**calcium/calmodulin-dependent protein kinase (CAMK1D) in Macaca mulatta**

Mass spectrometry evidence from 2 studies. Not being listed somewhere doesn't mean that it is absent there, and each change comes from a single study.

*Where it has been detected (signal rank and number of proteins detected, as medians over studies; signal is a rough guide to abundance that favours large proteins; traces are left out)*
  hippocampus	no. 1300 of 5800 (1 study)
  superior temporal gyrus	no. 1400 of 6000 (1 study)
  supramarginal gyrus	no. 1400 of 6200 (1 study)
  frontal pole	no. 1600 of 6000 (1 study)
  entorhinal cortex	no. 860 of 1300 (1 study)
  hypothalamus	no. 2200 of 6100 (1 study)
  femoral artery	no. 2200 of 3500 (1 study)
  thymus	no. 3400 of 6800 (1 study)
  cecum	no. 3600 of 6500 (1 study)
  ileocecum	no. 3700 of 5300 (1 study)
  lung	no. 4100 of 6200 (1 study)
  spleen	no. 4200 of 6400 (1 study)